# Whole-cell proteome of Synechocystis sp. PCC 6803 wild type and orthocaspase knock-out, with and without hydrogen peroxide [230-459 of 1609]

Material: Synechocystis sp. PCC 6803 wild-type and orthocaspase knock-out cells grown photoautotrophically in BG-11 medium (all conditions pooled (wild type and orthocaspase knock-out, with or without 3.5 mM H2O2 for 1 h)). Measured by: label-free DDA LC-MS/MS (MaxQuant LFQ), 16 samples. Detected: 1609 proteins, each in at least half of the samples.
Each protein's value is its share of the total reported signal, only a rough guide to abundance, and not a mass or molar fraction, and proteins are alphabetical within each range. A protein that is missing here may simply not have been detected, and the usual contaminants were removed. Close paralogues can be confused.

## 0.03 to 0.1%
* accB – Biotin carboxyl carrier protein of acetyl-CoA carboxylase
* acsA – Acetyl-coenzyme A synthetase
* adk1 – Adenylate kinase 1
* alaS – Alanine--tRNA ligase
* amiA – MurNAc-LAA domain-containing protein
* argD – Acetylornithine aminotransferase
* argF – Ornithine carbamoyltransferase
* argH – Argininosuccinate lyase
* argJ – Arginine biosynthesis bifunctional protein ArgJ
* argZ – Bifunctional arginine dihydrolase/ornithine cyclodeaminase ArgZ
* aroC – Chorismate synthase
* asd – Aspartate-semialdehyde dehydrogenase
* atpC – ATP synthase epsilon chain
* atpH – ATP synthase subunit delta
* BAA10022 – CheA like protein
* BAA10056 – Virginiamycin B lyase
* BAA10089 – Cation or drug efflux system protein
* BAA10095 – AAA domain-containing protein
* BAA10158 – Sll0319 protein
* BAA10167 – TPR_REGION domain-containing protein
* BAA10193 – Slr0013 protein
* BAA10300 – CMP/dCMP-type deaminase domain-containing protein
* BAA10376 – Sll0395 protein
* BAA10412 – RRM domain-containing protein
* BAA10423 – Ssl0352 protein
* BAA10443 – Sll0887 protein
* BAA10540 – HPt domain-containing protein
* BAA10603 – Sll0470 protein
* BAA10620 – Sll0588 protein
* BAA10810 – Sll0518 protein
* BAA16649 – Biotin_lipoyl_2 domain-containing protein
* BAA16714 – PBPb domain-containing protein
* BAA16771 – PPM-type phosphatase domain-containing protein
* BAA16814 – Slr1794 protein
* BAA16854 – Slr1301 protein
* BAA16911 – Epimerase domain-containing protein
* BAA16913 – Slr1619 protein
* BAA16954 – Slr0670 protein
* BAA16985 – Slr0695 protein
* BAA16986 – Slr1590 protein
* BAA17024 – AMP-binding domain-containing protein
* BAA17137 – Sll1835 protein
* BAA17146 – Sll1830 protein
* BAA17270 – Response regulatory domain-containing protein
* BAA17271 – Slr2025 protein
* BAA17292 – 3-amino-5-hydroxybenzoic acid synthase
* BAA17401 – 2H-phosphodiest domain-containing protein
* BAA17433 – Sll1734 protein
* BAA17529 – Ssl2245 protein
* BAA17640 – Sll1307 protein
* BAA17648 – CMD domain-containing protein
* BAA17653 – Anti-sigma factor antagonist
* BAA17671 – PPM-type phosphatase domain-containing protein
* BAA17858 – HTH gntR-type domain-containing protein
* BAA18157 – Slr1342 protein
* BAA18330 – CMP/dCMP-type deaminase domain-containing protein
* BAA18345 – Sll1089 protein
* BAA18408 – OmpR subfamily
* BAA18420 – STAS domain-containing protein
* BAA18433 – Slr1624 protein
* BAA18551 – TPR_REGION domain-containing protein
* BAA18575 – Beta-lactamase domain-containing protein
* BAA18604 – Slr1940 protein
* BAA18866 – Pyr_redox_2 domain-containing protein
* BAA18873 – Slr0606 protein
* carA – Carbamoyl phosphate synthase small chain
* ccaA – Carbonic anhydrase
* ccmA – Carboxysome formation protein
* chlI – Magnesium-chelatase subunit ChlI
* clpP1 – ATP-dependent Clp protease proteolytic subunit 1
* clpR – Putative ATP-dependent Clp protease proteolytic subunit-like
* cmpD – Bicarbonate transport ATP-binding protein CmpD
* cpcT – Chromophore lyase CpcT/CpeT
* cphA – Cyanophycin synthetase
* cphB – Cyanophycinase
* cysC – Probable adenylyl-sulfate kinase
* dapB – 4-hydroxy-tetrahydrodipicolinate reductase
* dctP – C4-dicarboxylase binding protein
* ddl – D-alanine--D-alanine ligase
* degT – Pleiotropic regulatory protein
* dfa1 – Diflavin flavoprotein A 1
* dnaJ1 – Chaperone protein DnaJ 1
* dnaK1 – Chaperone protein dnaK1
* dnaN – Beta sliding clamp
* dxs – 1-deoxy-D-xylulose-5-phosphate synthase
* fabF – 3-oxoacyl-[acyl-carrier-protein] synthase 2
* ffh – Signal recognition particle protein
* flpA – Protein FLAP1 homolog A
* folE – GTP cyclohydrolase 1
* frr – Ribosome-recycling factor
* ftrV – Ferredoxin-thioredoxin reductase, variable chain
* ftsH2 – ATP-dependent zinc metalloprotease FtsH 2
* futA2 – Iron uptake protein A2
* gatA – Glutamyl-tRNA(Gln) amidotransferase subunit A
* glgA2 – Probable glycogen synthase 2
* gltD – NADH-glutamate synthase small subunit
* gltX – Glutamate--tRNA ligase
* glyA – Serine hydroxymethyltransferase
* glyS – Glycine--tRNA ligase beta subunit
* gpx2 – Hydroperoxy fatty acid reductase Gpx2
* gst1 – GST N-terminal domain-containing protein
* gyrB – DNA gyrase subunit B
* hemC – Porphobilinogen deaminase
* hemF – Oxygen-dependent coproporphyrinogen-III oxidase
* hhoA – Putative serine protease HhoA
* hisD – Histidinol dehydrogenase
* hlyD – Biotin_lipoyl_2 domain-containing protein
* icd – Isocitrate dehydrogenase [NADP]
* ilvB – Acetolactate synthase
* ilvG – Acetolactate synthase
* ilvH – Acetolactate synthase small subunit
* ispG – 4-hydroxy-3-methylbut-2-en-1-yl diphosphate synthase (ferredoxin)
* kaiC3 – Circadian clock protein KaiC3
* katG – Catalase-peroxidase
* leuA – 2-isopropylmalate synthase
* leuB – 3-isopropylmalate dehydrogenase
* leuC – 3-isopropylmalate dehydratase large subunit
* lysC – Aspartate kinase
* mcpA – Methyl-accepting chemotaxis protein
* minD – Septum site-determining protein MinD
* mrgA – Protein MrgA
* murF – UDP-N-acetylmuramoyl-tripeptide--D-alanyl-D-alanine ligase
* ndhA – NAD(P)H-quinone oxidoreductase subunit 1
* ndhG – NAD(P)H-quinone oxidoreductase chain 6
* nirA – Ferredoxin--nitrite reductase
* nusG – Transcription termination/antitermination protein NusG
* opcA – Putative OxPP cycle protein OpcA
* pbsA1 – Heme oxygenase 1
* pepA – Probable cytosol aminopeptidase
* phaA – Acetyl-CoA acetyltransferase
* phaB – Acetoacetyl-CoA reductase
* phb – PHB domain-containing protein
* pheS – Phenylalanine--tRNA ligase alpha subunit
* pheT – Phenylalanine--tRNA ligase beta subunit
* pilJ – PilJ protein
* pilM – Membrane protein
* pilT – T2SP_E domain-containing protein
* plsX – Phosphate acyltransferase
* prlC – Peptidase_M3 domain-containing protein
* proS – Proline--tRNA ligase
* psb27 – Photosystem II lipoprotein Psb27
* psbE – Cytochrome b559 subunit alpha
* psbP – CyanoP
* psbQ – CyanoQ
* psbU – Photosystem II extrinsic protein U
* purA – Adenylosuccinate synthetase
* purB – Adenylosuccinate lyase
* purC – Phosphoribosylaminoimidazole-succinocarboxamide synthase
* purL – Phosphoribosylformylglycinamidine synthase subunit PurL
* rbcR – Probable RuBisCO transcriptional regulator
* recA – Protein RecA
* rnj – Ribonuclease J
* rpiA – Ribose-5-phosphate isomerase A
* rplL – Large ribosomal subunit protein bL12
* rplP – Large ribosomal subunit protein uL16
* rplV – Large ribosomal subunit protein uL22
* rplW – Large ribosomal subunit protein uL23
* rpmB – Large ribosomal subunit protein bL28
* serS – Serine--tRNA ligase
* shc – Squalene-hopene-cyclase
* sll0422 – Isoaspartyl peptidase/L-asparaginase
* sll0601 – Deaminated glutathione amidase
* sll0830 – Elongation factor G-like protein
* sll1491 – Uncharacterized WD repeat-containing protein sll1491
* sll1526 – Uncharacterized protein sll1526
* sll1654 – Universal stress protein Sll1654
* sll1783 – Uncharacterized protein sll1783
* slr0049 – Carboxyaminopropylagmatine dehydrogenase
* slr0453 – Probable phosphoketolase
* slr1251 – Peptidyl-prolyl cis-trans isomerase slr1251
* slr1410 – Uncharacterized WD repeat-containing protein slr1410
* ssb – Single-stranded DNA-binding protein 1
* thrS – Threonine--tRNA ligase
* tpiA – Triosephosphate isomerase
* trpB – Tryptophan synthase beta chain
* ureC – Urease subunit alpha
* vipp1 – Membrane-associated protein Vipp1
* ycf23 – Ycf23 protein
* ycf4 – Photosystem I assembly protein Ycf4
* ycf48 – Photosystem II assembly lipoprotein Ycf48
* ychF – Ribosome-binding ATPase YchF
* yidC – Membrane protein insertase YidC
* ytfC – Peptidyl-prolyl cis-trans isomerase

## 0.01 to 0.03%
* argC – N-acetyl-gamma-glutamyl-phosphate reductase
* aroA – 3-phosphoshikimate 1-carboxyvinyltransferase
* BAA10368 – VWFA domain-containing protein
* BAA10538 – Slr0848 protein
* BAA16849 – UDP-glucose 6-dehydrogenase
* BAA17249 – Slr2005 protein
* BAA17316 – Aklaviketone reductase
* BAA18277 – Slr1276 protein
* BAA18327 – Slr1160 protein
* BAA18336 – Glycos_transf_1 domain-containing protein
* BAA18491 – Sll0272 protein
* BAA18548 – 2Fe-2S ferredoxin-type domain-containing protein
* BAA18876 – CobW C-terminal domain-containing protein
* BAD01804 – Sll5034 protein
* BAD02069 – AAA_5 domain-containing protein
* clpB1 – Chaperone protein ClpB 1
* cysK – Cysteine synthase
* cysM – PALP domain-containing protein
* dapF – Diaminopimelate epimerase
* epsB – Exopolysaccharide export protein
* fbp – Fructose-1,6-bisphosphatase class 1
* frdA – Succinate dehydrogenase flavoprotein subunit
* gap1 – Glyceraldehyde-3-phosphate dehydrogenase 1
* gdhA – NADP-specific glutamate dehydrogenase
* glgP – Glycogen phosphorylase
* glmS – Glutamine--fructose-6-phosphate aminotransferase [isomerizing]
* gltA – Citrate synthase
* grpE – Protein GrpE
* gshB – Glutathione synthetase
* gumB – GumB protein
* leuS – Leucine--tRNA ligase
* me – ACT domain-containing protein
* mrp – Iron-sulfur cluster carrier protein
* mtnP – S-methyl-5'-thioadenosine phosphorylase
* proA1 – Gamma-glutamyl phosphate reductase 1
* purF – Amidophosphoribosyltransferase
* putA – Delta-1-pyrroline-5-carboxylate dehydrogenase
* pyrG – CTP synthase
* pyrH – Uridylate kinase
* rpsF – Small ribosomal subunit protein bS6
* sll0103 – Uncharacterized protein sll0103
* sll0108 – Putative ammonium transporter sll0108
* sll1298 – Putative carboxymethylenebutenolidase
* slr0039 – Uncharacterized protein slr0039
* slr0075 – Probable ATP-dependent transporter slr0075
* tyrS – Tyrosine--tRNA ligase
* uvrD – ATP-dependent DNA helicase